fbxo2 F-box only protein 2 in Danio rerio

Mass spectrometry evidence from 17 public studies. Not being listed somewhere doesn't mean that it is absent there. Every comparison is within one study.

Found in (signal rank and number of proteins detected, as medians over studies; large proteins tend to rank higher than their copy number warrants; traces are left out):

PAC2 cells — rank 160 of 6400 (1 study)
gastrointestinal tract — rank 220 of 1700 (1 study)
medulla oblongata — rank 160 of 580 (1 study)
tectum and habenula — rank 240 of 720 (1 study)
atrium — rank 720 of 5300 (1 study)
ventricle — rank 770 of 5000 (1 study)
larval trunk — rank 910 of 5700 (1 study)
liver — rank 930 of 5200 (1 study)
embryo — rank 1100 of 5700 (2 studies, 1000 to 1200)
larva — rank 930 of 3700 (2 studies, 770 to 1100)
testis — rank 580 of 1100 (1 study)
heart atrium — rank 530 of 830 (1 study)
eye — rank 990 of 2700 (1 study)
heart — rank 690 of 1200 (1 study)
sperm — rank 1500 of 4700 (1 study)
endothelial cells — rank 1100 of 2000 (1 study)

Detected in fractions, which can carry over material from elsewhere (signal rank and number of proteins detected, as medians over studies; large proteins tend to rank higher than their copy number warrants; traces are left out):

lens, cortex — rank 380 of 1600 (1 study)
lens, nucleus — rank 440 of 1500 (1 study)

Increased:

zebrafish PAC2 embryonic cell line cultured cells; day 14 (stationary phase) vs day 8 (exponential phase): 1.9x (n=4)
zebrafish PAC2 embryonic cell line cultured cells; day 28 (late stationary phase) vs day 4 (early exponential phase): 2.1x (n=3)
zebrafish PAC2 embryonic cell line cultured cells; day 18 (early stationary phase) vs day 7 (mid-exponential phase): 1.9x (n=3)